## Sus scrofa Vitamin-K-epoxide reductase (warfarin-sensitive) (VKORC1)

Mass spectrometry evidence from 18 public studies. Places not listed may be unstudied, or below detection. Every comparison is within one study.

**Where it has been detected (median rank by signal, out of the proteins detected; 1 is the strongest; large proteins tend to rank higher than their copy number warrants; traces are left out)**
* pancreas [no. 420 of 6500 (2 studies, 280 to 560)]
* liver [no. 400 of 3700 (2 studies, 120 to 670)]
* cecum [no. 860 of 3500 (1 study)]
* breast [no. 990 of 2200 (1 study)]
* ileum [no. 1200 of 3300 (1 study)]
* glomerulus [no. 790 of 1400 (1 study)]
* artery [no. 990 of 2100 (1 study)]
* distal colon [no. 1200 of 3200 (1 study)]
* sperm [no. 910 of 1700 (1 study)]
* longissimus dorsi muscle [no. 1800 of 5100 (1 study)]
* heart left ventricle [no. 1600 of 3500 (1 study)]
* endometrium [no. 1900 of 5100 (1 study)]
* airway leukocytes [no. 1700 of 2400 (1 study)]
* lung [no. 2400 of 4600 (1 study)]
* pancreatic ductal organoids [no. 3400 of 8300 (1 study)]
* anterior pituitary cells [no. 3000 of 6400 (1 study)]
* granulosa cells [no. 2700 of 4300 (1 study)]
* pituitary gland [no. 3900 of 6400 (1 study)]
* caudate nucleus [no. 3500 of 5100 (1 study)]

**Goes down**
* longissimus dorsi muscle of large-body Lijiang pigs | 6 months vs 0 months old, large-body Lijiang pigs | 3.5x (n=3)
* longissimus dorsi muscle of small-body Lijiang pigs | 6 months vs 0 months old, small-body Lijiang pigs | 2.2x (n=3)